CHN1, Chimaerin, Sus scrofa [A0A287APY3]

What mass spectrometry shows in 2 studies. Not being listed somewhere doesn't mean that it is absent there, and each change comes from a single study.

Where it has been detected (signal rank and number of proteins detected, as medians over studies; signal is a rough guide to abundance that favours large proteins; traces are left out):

- pituitary gland	#2100 of 6400 (1 study)
- caudate nucleus	#2500 of 5100 (1 study)
- cerebral cortex	#2700 of 4600 (1 study)